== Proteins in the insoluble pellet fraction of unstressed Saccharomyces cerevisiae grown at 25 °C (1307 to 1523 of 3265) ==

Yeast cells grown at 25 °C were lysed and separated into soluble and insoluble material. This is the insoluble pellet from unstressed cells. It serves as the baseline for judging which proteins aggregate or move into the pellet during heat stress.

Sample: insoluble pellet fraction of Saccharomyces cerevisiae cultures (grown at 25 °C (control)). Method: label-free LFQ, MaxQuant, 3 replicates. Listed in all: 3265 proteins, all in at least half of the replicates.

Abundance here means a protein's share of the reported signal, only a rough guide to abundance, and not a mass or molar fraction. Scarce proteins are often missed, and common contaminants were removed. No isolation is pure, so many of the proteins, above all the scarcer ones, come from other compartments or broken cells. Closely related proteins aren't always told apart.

1307. SGD1 (Suppressor of glycerol defect protein 1)  55 ppm, usual location: nucleus and nucleolus
1308. VPS74 (Vacuolar protein sorting-associated protein 74)  55 ppm, usual location: Golgi
1309. RAD5 (DNA repair protein RAD5)  55 ppm, usual location: cytoplasm and nucleus
1310. ATP20 (ATP synthase subunit g, mitochondrial)  55 ppm, usual location: mitochondrion
1311. PRP8 (Pre-mRNA-splicing factor 8)  55 ppm, usual location: nucleus
1312. SIS2 (Phosphopantothenoylcysteine decarboxylase subunit SIS2)  55 ppm, usual location: nucleus and cytoplasm
1313. COG8 (Conserved oligomeric Golgi complex subunit 8)  55 ppm, usual location: Golgi
1314. JIP5 (WD repeat-containing protein JIP5)  55 ppm, usual location: nucleus and nucleolus
1315. ALG11 (GDP-Man:Man(3)GlcNAc(2)-PP-Dol alpha-1,2-mannosyltransferase)  55 ppm, usual location: endoplasmic reticulum
1316. PSD1 (Phosphatidylserine decarboxylase proenzyme 1, mitochondrial)  55 ppm, usual location: mitochondrion and lipid droplet
1317. ADE1 (Phosphoribosylaminoimidazole-succinocarboxamide synthase)  55 ppm
1318. PAR32 (Protein PAR32)  55 ppm, usual location: cytoplasm
1319. PXR1 (Protein PXR1)  55 ppm, usual location: nucleus and nucleolus
1320. SNL1 (HSP70 co-chaperone SNL1)  55 ppm, usual location: endoplasmic reticulum and nucleus
1321. VPS71 (Vacuolar protein sorting-associated protein 71)  55 ppm, usual location: nucleus
1322. RNT1 (Ribonuclease 3)  55 ppm
1323. ERV41 (ER-derived vesicles protein ERV41)  55 ppm, usual location: endoplasmic reticulum and Golgi
1324. HRI1 (Protein HRI1)  55 ppm, usual location: cytoplasm and nucleus
1325. OXP1 (5-oxoprolinase)  55 ppm, usual location: cytoplasm
1326. YCR087C-A (UPF0743 protein YCR087C-A)  55 ppm, usual location: nucleus and nucleolus
1327. EXP1 (ER export of PMA1 protein 1)  55 ppm, usual location: endoplasmic reticulum and cytoplasmic vesicle
1328. SSE2 (Heat shock protein homolog SSE2)  55 ppm
1329. PUS7 (Multisubstrate pseudouridine synthase 7)  55 ppm, usual location: nucleus and cytoplasm
1330. NHA1 (Na(+)/H(+) antiporter)  54 ppm, usual location: cell membrane
1331. NPA3 (GPN-loop GTPase 1)  54 ppm, usual location: cytoplasm
1332. MSN5 (Protein MSN5)  54 ppm
1333. FSH1 (Family of serine hydrolases 1)  54 ppm, usual location: cytoplasm and nucleus
1334. YLR225C (Uncharacterized SVF1-like protein YLR225C)  54 ppm, usual location: cytoplasm
1335. OSH7 (Oxysterol-binding protein homolog 7)  54 ppm, usual location: cytoplasm and cell membrane
1336. RTF1 (RNA polymerase-associated protein RTF1)  54 ppm, usual location: nucleus and nucleoplasm
1337. SAP155 (SIT4-associating protein SAP155)  54 ppm, usual location: cytoplasm
1338. CRH1 (Congo red hypersensitive protein 1)  54 ppm, usual location: secreted and cell wall
1339. CLA4 (Serine/threonine-protein kinase CLA4)  54 ppm
1340. TRP2 (Anthranilate synthase component 1)  54 ppm
1341. KAP122 (Importin beta-like protein KAP122)  54 ppm, usual location: nucleus
1342. RPB8 (DNA-directed RNA polymerases I, II, and III subunit RPABC3)  54 ppm, usual location: nucleus
1343. MYO1 (Myosin-1)  54 ppm
1344. AAT1 (Aspartate aminotransferase, mitochondrial)  54 ppm, usual location: mitochondrion
1345. MIC10 (MICOS complex subunit MIC10)  54 ppm, usual location: mitochondrion
1346. MET18 (DNA repair/transcription protein MET18/MMS19)  54 ppm, usual location: nucleus
1347. FUR1 (Uracil phosphoribosyltransferase)  54 ppm
1348. YIL108W (Putative zinc metalloproteinase YIL108W)  54 ppm, usual location: cytoplasm
1349. GPM3 (Phosphoglycerate mutase 3)  54 ppm
1350. HYR1 (Glutathione peroxidase-like peroxiredoxin HYR1)  54 ppm, usual location: cytoplasm and mitochondrion
1351. SVF1 (Ceramide-binding protein SVF1)  53 ppm, usual location: Golgi and endoplasmic reticulum
1352. PTK2 (Serine/threonine-protein kinase PTK2/STK2)  53 ppm, usual location: nucleus and cytoplasm
1353. APM3 (AP-3 complex subunit mu)  53 ppm, usual location: Golgi and cytoplasmic vesicle membrane
1354. LOS1 (Exportin-T)  53 ppm, usual location: nucleus and cytoplasm
1355. DFM1 (DER1-like family member protein 1)  53 ppm, usual location: endoplasmic reticulum
1356. UBX7 (UBX domain-containing protein 7)  53 ppm, usual location: endoplasmic reticulum
1357. SDH3 (Succinate dehydrogenase [ubiquinone] cytochrome b subunit, mitochondrial)  53 ppm, usual location: mitochondrion
1358. ASF1 (Histone chaperone ASF1)  53 ppm, usual location: nucleus
1359. RPC10 (DNA-directed RNA polymerases I, II, and III subunit RPABC4)  53 ppm, usual location: nucleus and nucleolus
1360. AIM17 (Probable oxidoreductase AIM17)  53 ppm, usual location: mitochondrion
1361. CYR1 (Adenylate cyclase)  53 ppm
1362. VRG4 (GDP-mannose transporter 1)  52 ppm, usual location: Golgi and cytoplasmic vesicle membrane
1363. CDC14 (Tyrosine-protein phosphatase CDC14)  52 ppm, usual location: nucleus and nucleolus
1364. PAA1 (Polyamine N-acetyltransferase 1)  52 ppm, usual location: cytoplasm
1365. TGL1 (Sterol esterase TGL1)  52 ppm, usual location: lipid droplet and membrane
1366. RDH54 (DNA repair and recombination protein RDH54)  52 ppm, usual location: nucleus
1367. RFC5 (Replication factor C subunit 5)  52 ppm, usual location: nucleus
1368. NIP7 (60S ribosome subunit biogenesis protein NIP7)  52 ppm, usual location: cytoplasm and nucleus
1369. MNP1 (Large ribosomal subunit protein bL12m)  52 ppm, usual location: mitochondrion
1370. SCD6 (Protein SCD6)  52 ppm, usual location: cytoplasm and p-body
1371. LNP1 (Endoplasmic reticulum junction formation protein lunapark)  51 ppm, usual location: endoplasmic reticulum
1372. ECM14 (Inactive metallocarboxypeptidase ECM14)  51 ppm, usual location: vacuole and secreted
1373. HLJ1 (Protein HLJ1)  51 ppm
1374. STE20 (Serine/threonine-protein kinase STE20)  51 ppm, usual location: cytoplasm and nucleus
1375. NUP82 (Nucleoporin NUP82)  51 ppm, usual location: nucleus and nuclear pore complex
1376. SMY2 (Protein SMY2)  51 ppm, usual location: cytoplasm
1377. MIC19 (MICOS complex subunit MIC19)  51 ppm, usual location: mitochondrion
1378. ASP1 (L-asparaginase 1)  51 ppm, usual location: cytoplasm
1379. EFR3 (Protein EFR3)  51 ppm
1380. NUP1 (Nucleoporin NUP1)  51 ppm, usual location: nucleus and nuclear pore complex
1381. ASM4 (Nucleoporin ASM4)  51 ppm, usual location: nucleus and nuclear pore complex
1382. IPI3 (Pre-rRNA-processing protein IPI3)  51 ppm, usual location: nucleus
1383. DBP8 (ATP-dependent RNA helicase DBP8)  51 ppm, usual location: nucleus and nucleolus
1384. PEX14 (Peroxisomal membrane protein PEX14)  51 ppm, usual location: peroxisome
1385. ALB1 (Ribosome biogenesis protein ALB1)  51 ppm, usual location: cytoplasm and nucleus
1386. ITR1 (Myo-inositol transporter 1)  51 ppm, usual location: cell membrane
1387. NMA111 (Pro-apoptotic serine protease NMA111)  51 ppm, usual location: nucleus
1388. URA1 (Dihydroorotate dehydrogenase (fumarate))  51 ppm, usual location: cytoplasm
1389. HIF1 (HAT1-interacting factor 1)  51 ppm, usual location: nucleus
1390. TPO4 (Polyamine transporter 4)  50 ppm, usual location: cell membrane
1391. CAP1 (F-actin-capping protein subunit alpha)  50 ppm, usual location: cytoplasm and cytoskeleton
1392. ATP15 (ATP synthase subunit epsilon, mitochondrial)  50 ppm, usual location: mitochondrion
1393. BRO1 (Vacuolar-sorting protein BRO1)  50 ppm, usual location: cytoplasm and endosome
1394. ASG1 (Activator of stress genes 1)  50 ppm, usual location: nucleus
1395. ACK1 (Activator of C kinase protein 1)  50 ppm
1396. YML6 (Large ribosomal subunit protein uL4m)  50 ppm, usual location: mitochondrion
1397. EXG2 (Glucan 1,3-beta-glucosidase 2)  50 ppm, usual location: cell membrane
1398. ELP2 (Elongator complex protein 2)  50 ppm, usual location: cytoplasm and nucleus
1399. POL30 (Proliferating cell nuclear antigen)  49 ppm, usual location: nucleus
1400. CKB1 (Casein kinase II subunit beta)  49 ppm
1401. DST1 (Transcription elongation factor S-II)  49 ppm, usual location: nucleus
1402. GEA1 (ARF guanine-nucleotide exchange factor 1)  49 ppm, usual location: cytoplasm and cytosol
1403. ARO9 (Aromatic amino acid aminotransferase 2)  49 ppm, usual location: cytoplasm
1404. IOC2 (ISWI one complex protein 2)  49 ppm, usual location: nucleus
1405. MCM2 (DNA replication licensing factor MCM2)  49 ppm, usual location: nucleus
1406. GPI8 (GPI-anchor transamidase)  49 ppm, usual location: endoplasmic reticulum
1407. TAF12 (SAGA complex/transcription factor TFIID complex subunit TAF12)  49 ppm, usual location: nucleus
1408. SMF3 (Iron transporter SMF3)  49 ppm, usual location: vacuole and endoplasmic reticulum
1409. NUP57 (Nucleoporin NUP57)  49 ppm, usual location: nucleus and nuclear pore complex
1410. PRS4 (Ribose-phosphate pyrophosphokinase 4)  49 ppm, usual location: cytoplasm
1411. MET7 (Folylpolyglutamate synthase)  49 ppm, usual location: mitochondrion and cytoplasm
1412. GPI17 (GPI transamidase component GPI17)  49 ppm, usual location: endoplasmic reticulum
1413. RAD27 (Flap endonuclease 1)  48 ppm, usual location: nucleus and nucleolus
1414. MDR1 (GTPase-activating protein GYP2)  48 ppm, usual location: cytoplasm
1415. SEC15 (Exocyst complex component SEC15)  48 ppm, usual location: cytoplasm and cell membrane
1416. VID30 (GID complex subunit 1)  48 ppm, usual location: nucleus and cytoplasm
1417. IMP4 (U3 small nucleolar ribonucleoprotein protein IMP4)  48 ppm, usual location: nucleus and nucleolus
1418. SEC1 (Protein transport protein SEC1)  48 ppm
1419. AIM6 (Altered inheritance of mitochondria protein 6)  48 ppm
1420. PTC2 (Protein phosphatase 2C homolog 2)  48 ppm, usual location: nucleus and cytoplasm
1421. PIC2 (Mitochondrial phosphate carrier protein 2)  48 ppm, usual location: mitochondrion
1422. NOP16 (Nucleolar protein 16)  48 ppm, usual location: nucleus and nucleolus
1423. END3 (Actin cytoskeleton-regulatory complex protein END3)  48 ppm, usual location: cell membrane and endosome membrane
1424. PRD1 (Saccharolysin)  48 ppm, usual location: cytoplasm
1425. TY1B-BL (Transposon Ty1-BL Gag-Pol polyprotein)  48 ppm, usual location: cytoplasm and nucleus
1426. SAM4 (Homocysteine S-methyltransferase 2)  48 ppm, usual location: cytoplasm and nucleus
1427. APT1 (Adenine phosphoribosyltransferase 1)  47 ppm, usual location: cytoplasm and nucleus
1428. MDL1 (ATP-dependent permease MDL1, mitochondrial)  47 ppm, usual location: mitochondrion
1429. TIM21 (Mitochondrial import inner membrane translocase subunit TIM21)  47 ppm, usual location: mitochondrion
1430. NAB6 (RNA-binding protein NAB6)  47 ppm, usual location: cytoplasm
1431. FLC2 (Flavin carrier protein 2)  47 ppm, usual location: endoplasmic reticulum
1432. ARI1 (NADPH-dependent aldehyde reductase ARI1)  47 ppm, usual location: cytoplasm and nucleus
1433. AGE2 (ADP-ribosylation factor GTPase-activating protein effector protein 2)  47 ppm, usual location: cytoplasm and Golgi
1434. SEC12 (Guanine nucleotide-exchange factor SEC12)  47 ppm, usual location: endoplasmic reticulum and Golgi
1435. MOT2 (General negative regulator of transcription subunit 4)  47 ppm, usual location: cytoplasm and nucleus
1436. PAP1 (Poly(A) polymerase)  47 ppm, usual location: nucleus
1437. IML2 (Inclusion body clearance protein IML2)  47 ppm, usual location: cytoplasm and nucleus
1438. FMP27 (Protein FMP27, mitochondrial)  47 ppm, usual location: cell membrane and endoplasmic reticulum
1439. ACL4 (Assembly chaperone of RPL4)  47 ppm, usual location: cytoplasm and nucleus
1440. LEO1 (RNA polymerase-associated protein LEO1)  47 ppm, usual location: nucleus and nucleoplasm
1441. PPT1 (Serine/threonine-protein phosphatase T)  47 ppm, usual location: nucleus
1442. YOL098C (Uncharacterized protein YOL098C)  47 ppm
1443. GYP5 (GTPase-activating protein GYP5)  47 ppm, usual location: cytoplasm and bud
1444. NOP53 (Ribosome biogenesis protein NOP53)  47 ppm, usual location: nucleus and nucleolus
1445. RFT1 (Man(5)GlcNAc(2)-PP-dolichol translocation protein RFT1)  47 ppm, usual location: endoplasmic reticulum
1446. LAG1 (Ceramide synthase LAG1)  47 ppm, usual location: endoplasmic reticulum
1447. EMC5 (ER membrane protein complex subunit 5)  46 ppm, usual location: endoplasmic reticulum
1448. PMT3 (Dolichyl-phosphate-mannose--protein mannosyltransferase 3)  46 ppm, usual location: endoplasmic reticulum
1449. RGT1 (Glucose transport transcription regulator RGT1)  46 ppm, usual location: nucleus and cytoplasm
1450. PYP1 (Polyol phosphate phosphatase PYP1)  46 ppm, usual location: cytoplasm and nucleus
1451. SAM2 (S-adenosylmethionine synthase 2)  46 ppm
1452. SLG1 (Protein SLG1)  46 ppm, usual location: cell membrane
1453. ERJ5 (ER-localized J domain-containing protein 5)  46 ppm, usual location: endoplasmic reticulum
1454. SVL3 (Styryl dye vacuolar localization protein 3)  46 ppm, usual location: cytoplasm and bud
1455. SLH1 (RQC trigger complex helicase SLH1)  46 ppm, usual location: cytoplasm and cytosol
1456. RPC34 (DNA-directed RNA polymerase III subunit RPC6)  46 ppm, usual location: nucleus
1457. AIP1 (Actin-interacting protein 1)  46 ppm, usual location: cytoplasm and cytoskeleton
1458. WHI3 (Protein WHI3)  45 ppm
1459. HHO1 (Histone H1)  45 ppm, usual location: nucleus and chromosome
1460. KEL3 (Kelch repeat-containing protein 3)  45 ppm
1461. BLM10 (Proteasome activator BLM10)  45 ppm, usual location: nucleus and cytoplasm
1462. AIM36 (Altered inheritance of mitochondria protein 36, mitochondrial)  45 ppm, usual location: mitochondrion
1463. PPZ1 (Serine/threonine-protein phosphatase PP-Z1)  45 ppm
1464. MCM6 (DNA replication licensing factor MCM6)  45 ppm, usual location: nucleus
1465. SGT2 (Small glutamine-rich tetratricopeptide repeat-containing protein 2)  45 ppm, usual location: cytoplasm
1466. PAF1 (RNA polymerase II-associated protein 1)  45 ppm, usual location: nucleus and nucleoplasm
1467. RMT2 (Protein arginine N-methyltransferase 2)  45 ppm, usual location: cytoplasm and nucleus
1468. CKA1 (Casein kinase II subunit alpha)  45 ppm
1469. SCP1 (Transgelin)  45 ppm, usual location: cytoplasm and cytoskeleton
1470. PRE1 (Proteasome subunit beta type-4)  45 ppm, usual location: cytoplasm and nucleus
1471. SWI3 (SWI/SNF complex subunit SWI3)  45 ppm, usual location: nucleus
1472. DPP1 (Diacylglycerol pyrophosphate phosphatase 1)  45 ppm, usual location: vacuole
1473. YFR006W (Uncharacterized peptidase YFR006W)  45 ppm, usual location: membrane
1474. CET1 (mRNA-capping enzyme subunit beta)  44 ppm, usual location: nucleus
1475. RBD2 (Rhomboid-type serine protease 2)  44 ppm, usual location: Golgi
1476. PRE7 (Proteasome subunit beta type-6)  44 ppm, usual location: cytoplasm and nucleus
1477. UBX2 (UBX domain-containing protein 2)  44 ppm, usual location: endoplasmic reticulum
1478. ISC1 (Inositol phosphosphingolipids phospholipase C)  44 ppm, usual location: endoplasmic reticulum and mitochondrion
1479. QCR6 (Cytochrome b-c1 complex subunit 6, mitochondrial)  44 ppm, usual location: mitochondrion
1480. SPT20 (SAGA complex subunit SPT20)  44 ppm, usual location: nucleus
1481. SFH1 (Chromatin structure-remodeling complex subunit SFH1)  44 ppm, usual location: nucleus
1482. GPI13 (GPI ethanolamine phosphate transferase 3)  44 ppm, usual location: endoplasmic reticulum
1483. AMD1 (AMP deaminase)  44 ppm
1484. KAP114 (Importin subunit beta-5)  44 ppm, usual location: cytoplasm and nucleus
1485. CWH41 (Mannosyl-oligosaccharide glucosidase)  44 ppm, usual location: endoplasmic reticulum
1486. SDS24 (Protein SDS24)  44 ppm, usual location: cytoplasm
1487. PLP2 (Phosducin-like protein 2)  44 ppm, usual location: cytoplasm
1488. AAH1 (Adenine deaminase)  44 ppm, usual location: cytoplasm and nucleus
1489. COG3 (Conserved oligomeric Golgi complex subunit 3)  44 ppm, usual location: Golgi
1490. CLC1 (Clathrin light chain)  44 ppm, usual location: cytoplasmic vesicle membrane and membrane
1491. ARE2 (Sterol O-acyltransferase 2)  44 ppm, usual location: endoplasmic reticulum
1492. DCW1 (Mannan endo-1,6-alpha-mannosidase DCW1)  44 ppm, usual location: cell membrane
1493. OST3 (Dolichyl-diphosphooligosaccharide--protein glycosyltransferase subunit 3)  44 ppm, usual location: endoplasmic reticulum
1494. APE1 (Vacuolar aminopeptidase 1)  43 ppm, usual location: vacuole
1495. YIR035C (Uncharacterized oxidoreductase YIR035C)  43 ppm
1496. ARL1 (ADP-ribosylation factor-like protein 1)  43 ppm, usual location: Golgi
1497. RER1 (Protein RER1)  43 ppm, usual location: Golgi
1498. LTV1 (Protein LTV1)  43 ppm, usual location: nucleus and cytoplasm
1499. MSC3 (Meiotic sister-chromatid recombination protein 3)  43 ppm, usual location: cell membrane
1500. RSC1 (Chromatin structure-remodeling complex subunit RSC1)  43 ppm, usual location: nucleus
1501. RAD23 (UV excision repair protein RAD23)  43 ppm, usual location: nucleus and cytoplasm
1502. RGD2 (Rho-GTPase-activating protein RGD2)  43 ppm
1503. MLP1 (Protein MLP1)  43 ppm, usual location: nucleus and nuclear pore complex
1504. ARA1 (D-arabinose dehydrogenase [NAD(P)+] heavy chain)  43 ppm, usual location: cytoplasm
1505. CUE5 (Ubiquitin-binding protein CUE5)  43 ppm, usual location: cytoplasm
1506. SER3 (D-3-phosphoglycerate dehydrogenase 1)  43 ppm
1507. YHR045W (Putative uncharacterized protein YHR045W)  43 ppm, usual location: membrane
1508. INP53 (Polyphosphatidylinositol phosphatase INP53)  43 ppm, usual location: cytoplasm
1509. RSA4 (Ribosome assembly protein 4)  43 ppm, usual location: nucleus and nucleolus
1510. PIF1 (ATP-dependent DNA helicase PIF1)  42 ppm, usual location: nucleus and nucleolus
1511. KIN1 (Serine/threonine protein kinase KIN1)  42 ppm, usual location: cytoplasm and cell membrane
1512. ATG42 (Vacuolar serine-type carboxypeptidase ATG42)  42 ppm, usual location: vacuole
1513. RAI1 (Decapping nuclease RAI1)  42 ppm, usual location: nucleus
1514. MIA40 (Mitochondrial intermembrane space import and assembly protein 40)  42 ppm, usual location: mitochondrion
1515. PKC1 (Protein kinase C-like 1)  42 ppm
1516. PUP1 (Proteasome subunit beta type-2)  42 ppm, usual location: cytoplasm and nucleus
1517. LSC2 (Succinate--CoA ligase [ADP-forming] subunit beta, mitochondrial)  42 ppm, usual location: mitochondrion
1518. APL6 (AP-3 complex subunit beta)  42 ppm, usual location: Golgi and cytoplasmic vesicle
1519. YJR085C (TMEM14 protein homolog YJR085C)  42 ppm, usual location: mitochondrion and membrane
1520. ALR1 (Magnesium transporter ALR1)  42 ppm, usual location: cell membrane
1521. PGA2 (Processing of GAS1 and ALP protein 2)  42 ppm, usual location: endoplasmic reticulum and nucleus
1522. PNO1 (Pre-rRNA-processing protein PNO1)  42 ppm, usual location: cytoplasm and nucleus
1523. CYB2 (L-lactate dehydrogenase (cytochrome))  42 ppm, usual location: mitochondrion